== CD630_07260, Bifunctional carbon monoxide dehydrogenase/acetyl-CoA synthase, delta subunit, Clostridioides difficile ==

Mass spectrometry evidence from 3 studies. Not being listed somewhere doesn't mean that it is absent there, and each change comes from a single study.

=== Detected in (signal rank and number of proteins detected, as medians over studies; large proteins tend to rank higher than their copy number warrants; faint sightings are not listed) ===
• cultured cells  no. 690 of 1700 (2 studies, 590 to 790)
• cultured cells (Clostridioides difficile with Agathobacter rectalis)  no. 890 of 1700 (1 study)

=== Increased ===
• spores vs vegetative cells [spores of Clostridioides difficile 630 vs vegetative cells of Clostridioides difficile 630 grown in culture]: 10-fold (n=3)